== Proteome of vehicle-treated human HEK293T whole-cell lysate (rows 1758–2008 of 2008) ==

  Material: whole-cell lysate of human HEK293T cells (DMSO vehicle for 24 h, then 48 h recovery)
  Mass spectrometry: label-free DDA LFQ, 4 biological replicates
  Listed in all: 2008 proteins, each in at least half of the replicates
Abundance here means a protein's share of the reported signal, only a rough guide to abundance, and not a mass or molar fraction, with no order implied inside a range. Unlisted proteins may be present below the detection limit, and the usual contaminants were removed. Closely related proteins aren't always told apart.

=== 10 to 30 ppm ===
sn-1-specific diacylglycerol lipase ABHD11 (ABHD11); AH receptor-interacting protein (AIP); AP-1 complex subunit gamma-1 (AP1G1); Armadillo repeat-containing protein 1 (ARMC1); V-type proton ATPase 116 kDa subunit a 1 (ATP6V0A1); Protein BUD31 homolog (BUD31); Mitochondrial potassium channel (CCDC51); Cytosolic non-specific dipeptidase (CNDP2); Coatomer subunit epsilon (COPE); COP9 signalosome complex subunit 3 (COPS3); Coronin-7 (CORO7); Cullin-3 (CUL3); NADH-cytochrome b5 reductase 1 (CYB5R1); Dehydrogenase/reductase SDR family member 4 (DHRS4); Aspartyl aminopeptidase (DNPEP).
Dynein light chain Tctex-type 1 (DYNLT1); EH domain-containing protein 1 (EHD1); Elongin-A (ELOA); Very long chain fatty acid elongase 1 (ELOVL1); Very long chain fatty acid elongase 5 (ELOVL5); Flotillin-2 (FLOT2); Alpha-ketoglutarate-dependent dioxygenase FTO (FTO); Polypeptide N-acetylgalactosaminyltransferase 2 (GALNT2); Glycine cleavage system H protein, mitochondrial (GCSH); Ribosome-releasing factor 2, mitochondrial (GFM2); Glycine dehydrogenase (decarboxylating), mitochondrial (GLDC); Mannose-1-phosphate guanylyltransferase catalytic subunit beta (GMPPB); Guanine nucleotide-binding protein-like 1 (GNL1); Hexokinase-2 (HK2); Isochorismatase domain-containing protein 2 (ISOC2).
Inositol-3-phosphate synthase 1 (ISYNA1); Lysophosphatidylcholine acyltransferase 1 (LPCAT1); U6 snRNA-associated Sm-like protein LSm7 (LSM7); Microtubule-associated protein 1B (MAP1B); Mitochondrial genome maintenance exonuclease 1 (MGME1); Large ribosomal subunit protein bL28m (MRPL28); Large ribosomal subunit protein mL41 (MRPL41); Large ribosomal subunit protein mL46 (MRPL46); Condensin complex subunit 3 (NCAPG); Nicastrin (NCSTN); NADH dehydrogenase [ubiquinone] 1 alpha subcomplex subunit 11 (NDUFA11); Cytochrome c oxidase subunit NDUFA4 (NDUFA4); Cytosolic Fe-S cluster assembly factor NUBP2 (NUBP2); Serine/threonine-protein kinase OSR1 (OXSR1); Prenylcysteine oxidase 1 (PCYOX1).
Protein O-glucosyltransferase 3 (POGLUT3); DNA-directed RNA polymerase III subunit RPC1 (POLR3A); Nuclear envelope pore membrane protein POM 121C (POM121C/POM121); Peptidyl-prolyl cis-trans isomerase C (PPIC); Serine/threonine-protein phosphatase 4 regulatory subunit 3A (PPP4R3A); Lysosomal Pro-X carboxypeptidase (PRCP); Interferon-inducible double-stranded RNA-dependent protein kinase activator A (PRKRA); Prosaposin (PSAP); Proteasome inhibitor PI31 subunit (PSMF1); Inactive tyrosine-protein kinase 7 (PTK7); Pumilio homolog 1 (PUM1); Transcriptional activator protein Pur-alpha (PURA); UV excision repair protein RAD23 homolog A (RAD23A); Pre-mRNA-splicing factor RBM22 (RBM22); Rho-related GTP-binding protein RhoG (RHOG).
2-iminobutanoate/2-iminopropanoate deaminase (RIDA); Ribonuclease P protein subunit p30 (RPP30); Regulation of nuclear pre-mRNA domain-containing protein 2 (RPRD2); Ras suppressor protein 1 (RSU1); Protein S100-A10 (S100A10); Signal peptidase complex catalytic subunit SEC11A (SEC11A); Protein transport protein Sec16A (SEC16A); Protein sel-1 homolog 1 (SEL1L); Endophilin-B1 (SH3GLB1); S-phase kinase-associated protein 1 (SKP1); High affinity cationic amino acid transporter 1 (SLC7A1); Signal peptidase complex subunit 3 (SPCS3); Syntaxin-12 (STX12); Transmembrane 9 superfamily member 4 (TM9SF4); Translation machinery-associated protein 16 (TMA16).
Transmembrane emp24 domain-containing protein 4 (TMED4); Tripeptidyl-peptidase 2 (TPP2); tRNA (guanine(27)-N(2))-dimethyltransferase (TRMT1L); tRNA (adenine(58)-N(1))-methyltransferase non-catalytic subunit TRM6 (TRMT6); Thioredoxin reductase 2, mitochondrial (TXNRD2); NEDD8-activating enzyme E1 catalytic subunit (UBA3); Ubiquilin-2 (UBQLN2); UBX domain-containing protein 1 (UBXN1); Cytochrome b-c1 complex subunit 7 (UQCRB); Pre-mRNA-splicing factor SYF1 (XAB2).

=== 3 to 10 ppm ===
Cytoplasmic aconitate hydratase (ACO1); ADP-dependent glucokinase (ADPGK); CD166 antigen (ALCAM); AP-3 complex subunit beta-1 (AP3B1); MICOS complex subunit MIC26 (APOO); Rho GTPase-activating protein 17 (ARHGAP17); Rho guanine nucleotide exchange factor 2 (ARHGEF2); Atlastin-2 (ATL2); Lipid droplet-regulating VLDL assembly factor AUP1 (AUP1); BAG family molecular chaperone regulator 2 (BAG2); Pre-mRNA-splicing factor SPF27 (BCAS2); Branched-chain alpha-ketoacid dehydrogenase kinase (BCKDK); BRO1 domain-containing protein BROX (BROX); Leydig cell tumor 10 kDa protein homolog (C19orf53); Calpain-2 catalytic subunit (CAPN2); Centrin-2 (CETN2); Cilia- and flagella-associated protein 20 (CFAP20); Chromatin assembly factor 1 subunit A (CHAF1A); CLIP-associating protein 2 (CLASP2); Putative lipid scramblase CLPTM1 (CLPTM1).
Lipid scramblase CLPTM1L (CLPTM1L); Calponin-2 (CNN2); Ubiquinone biosynthesis protein COQ9, mitochondrial (COQ9); Cleavage and polyadenylation specificity factor subunit 2 (CPSF2); Cartilage-associated protein (CRTAP); Casein kinase I isoform delta (CSNK1D); Coxsackievirus and adenovirus receptor (CXADR); ATP-dependent RNA helicase DHX29 (DHX29); Pre-mRNA-splicing factor ATP-dependent RNA helicase PRP16 (DHX38); ATP-dependent RNA helicase DHX8 (DHX8); Death-inducer obliterator 1 (DIDO1); DnaJ homolog subfamily C member 2 (DNAJC2); Desmoplakin (DSP); Evolutionarily conserved signaling intermediate in Toll pathway, mitochondrial (ECSIT); Enhancer of mRNA-decapping protein 3 (EDC3); Translation initiation factor eIF2B subunit gamma (EIF2B3); Eukaryotic translation initiation factor 4E type 2 (EIF4E2); Enolase-phosphatase E1 (ENOPH1); ESF1 homolog (ESF1); Fatty acyl-CoA reductase 1 (FAR1).
Mitochondrial fission 1 protein (FIS1); FAD synthase (FLAD1); Gem-associated protein 7 (GEMIN7); ADP-ribosylation factor-binding protein GGA2 (GGA2); GRB10-interacting GYF protein 2 (GIGYF2); DNA replication complex GINS protein PSF3 (GINS3); Mannose-1-phosphate guanylyltransferase regulatory subunit alpha (GMPPA); Guanine nucleotide-binding protein subunit alpha-13 (GNA13); Glycogen synthase kinase-3 beta (GSK3B); Glutathione S-transferase Mu 3 (GSTM3); General transcription factor 3C polypeptide 3 (GTF3C3); 5-taurinomethyluridine-[tRNA] synthase subunit GTPB3, mitochondrial (GTPBP3); Histone H2A type 1-J (H2AC14/H2AC12/H2AC11/…); Very-long-chain (3R)-3-hydroxyacyl-CoA dehydratase 2 (HACD2); Estradiol 17-beta-dehydrogenase 11 (HSD17B11); Huntingtin-interacting protein K (HYPK); Intraflagellar transport protein 27 homolog (IFT27); Importin-11 (IPO11); Kinesin-like protein KIF11 (KIF11); La-related protein 4 (LARP4).
Lysocardiolipin acyltransferase 1 (LCLAT1); DNA ligase 1 (LIG1); DNA ligase 3 (LIG3); Mitogen-activated protein kinase 14 (MAPK14); Transport and Golgi organization protein 1 homolog (MIA3); MICOS complex subunit MIC13 (MICOS13); E3 ubiquitin-protein ligase makorin-2 (MKRN2); Protein AF1q (MLLT11); Corrinoid adenosyltransferase MMAB (MMAB); ER membrane protein complex subunit 5 (MMGT1); DNA-3-methyladenine glycosylase (MPG); Large ribosomal subunit protein mL51 (MRPL51); Small ribosomal subunit protein mS40 (MRPS18B); Small ribosomal subunit protein bS1m (MRPS28); RNA-binding protein Musashi homolog 1 (MSI1); Unconventional myosin-Ib (MYO1B); Alpha-soluble NSF attachment protein (NAPA); NADH dehydrogenase [ubiquinone] 1 beta subcomplex subunit 9 (NDUFB9); NADH dehydrogenase [ubiquinone] iron-sulfur protein 4, mitochondrial (NDUFS4); RNA-binding protein NOB1 (NOB1).
Nucleolar protein 9 (NOP9); Nuclear receptor-binding protein (NRBP1); 5'(3')-deoxyribonucleotidase, cytosolic type (NT5C); NudC domain-containing protein 2 (NUDCD2); NudC domain-containing protein 3 (NUDCD3); Nuclear pore complex protein Nup160 (NUP160); Nucleoporin NUP188 (NUP188); Nucleoporin Nup37 (NUP37); Nuclear pore complex protein Nup85 (NUP85); Nucleoredoxin (NXN); Origin recognition complex subunit 3 (ORC3); Oxysterol-binding protein-related protein 8 (OSBPL8); Deubiquitinase OTUD6B (OTUD6B); Prolyl 3-hydroxylase 1 (P3H1); Serine/threonine-protein kinase PAK 4 (PAK4); Peflin (PEF1); Plastin-1 (PLS1); Phosphomevalonate kinase (PMVK); DNA-directed RNA polymerase I subunit RPA1 (POLR1A); DNA-directed RNA polymerase, mitochondrial (POLRMT).
Protoporphyrinogen oxidase (PPOX); PRA1 family protein 2 (PRAF2); DNA primase large subunit (PRIM2); 26S proteasome non-ATPase regulatory subunit 8 (PSMD8); Polypyrimidine tract-binding protein 2 (PTBP2); Serine/threonine-protein phosphatase 2A activator (PTPA); Phosphatidylglycerophosphatase and protein-tyrosine phosphatase 1 (PTPMT1); Transcriptional regulator QRICH1 (QRICH1); Ras-related protein Rab-5B (RAB5B); E3 ubiquitin-protein ligase RBBP6 (RBBP6); RNA-binding protein 42 (RBM42); Replication factor C subunit 4 (RFC4); Ribosomal oxygenase 2 (RIOX2); Regulator of microtubule dynamics protein 3 (RMDN3); E3 ubiquitin-protein ligase BRE1A (RNF20); Ribosome production factor 1 (RPF1); Regulation of nuclear pre-mRNA domain-containing protein 1B (RPRD1B); SR-related and CTD-associated factor 8 (SCAF8); 45 kDa calcium-binding protein (SDF4); Sedoheptulokinase (SHPK).
Superkiller complex protein 8 (SKIC8); Kanadaptin (SLC4A1AP); SWI/SNF-related matrix-associated actin-dependent regulator of chromatin subfamily A containing DEAD/H box 1 (SMARCAD1); Sphingomyelin phosphodiesterase 4 (SMPD4); Synaptosomal-associated protein 23 (SNAP23); Spermatid perinuclear RNA-binding protein (STRBP); Syntaxin-18 (STX18); Pre-mRNA-splicing factor SYF2 (SYF2); THO complex subunit 6 (THOC6); Complex I assembly factor TIMMDC1, mitochondrial (TIMMDC1); Thymidine kinase, cytosolic (TK1); Triokinase/FMN cyclase (TKFC); Transmembrane protein 126A (TMEM126A); Transmembrane protein 161A (TMEM161A); Trimeric intracellular cation channel type B (TMEM38B); Thioredoxin-related transmembrane protein 2 (TMX2); Transportin-3 (TNPO3); Target of Myb1 membrane trafficking protein (TOM1); E3 ubiquitin-protein ligase TRIP12 (TRIP12); tRNA (adenine(58)-N(1))-methyltransferase catalytic subunit TRMT61A (TRMT61A).
Tetratricopeptide repeat protein 27 (TTC27); UDP-N-acetylhexosamine pyrophosphorylase (UAP1); Ubiquitin-associated protein 2 (UBAP2); Ubiquitin domain-containing protein UBFD1 (UBFD1); E3 ubiquitin-protein ligase UBR5 (UBR5); Protein unc-45 homolog A (UNC45A); Nucleolar pre-ribosomal-associated protein 1 (URB1); Small subunit processome component 20 homolog (UTP20); Xaa-Pro aminopeptidase 3 (XPNPEP3); Centromere/kinetochore protein zw10 homolog (ZW10).

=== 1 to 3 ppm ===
Protein ELYS (AHCTF1); Plasma membrane calcium-transporting ATPase 4 (ATP2B4); CCR4-NOT transcription complex subunit 2 (CNOT2); Probable ATP-dependent RNA helicase DDX10 (DDX10); Cytoplasmic dynein 1 light intermediate chain 2 (DYNC1LI2); Glutamyl-tRNA(Gln) amidotransferase subunit B, mitochondrial (GATB); Guanine nucleotide-binding protein subunit alpha-11 (GNA11); E3 ubiquitin-protein ligase KCMF1 (KCMF1); MOB-like protein phocein (MOB4); Xaa-Arg dipeptidase (PM20D2); Pyridoxine-5'-phosphate oxidase (PNPO); Sperm-associated antigen 7 (SPAG7); Ubiquitin carboxyl-terminal hydrolase 24 (USP24); Tyrosine-protein kinase Yes (YES1); Zinc finger protein 384 (ZNF384).

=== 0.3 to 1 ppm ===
Catechol O-methyltransferase domain-containing protein 1 (COMTD1).